**COX assembly mitochondrial protein (cmc1), Danio rerio [A0A2R8Q586]**

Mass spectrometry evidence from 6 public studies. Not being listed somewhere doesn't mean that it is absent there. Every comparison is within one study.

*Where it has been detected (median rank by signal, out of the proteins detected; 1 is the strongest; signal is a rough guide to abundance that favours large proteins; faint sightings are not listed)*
  ventricle  no. 930 of 5000 (1 study)
  atrium  no. 1100 of 5300 (1 study)
  embryo  no. 1400 of 3800 (1 study)
  gastrointestinal tract  no. 1000 of 1700 (1 study)
  liver  no. 2600 of 5200 (1 study)
  larval trunk  no. 3100 of 5700 (1 study)
  PAC2 cells  no. 4300 of 6400 (1 study)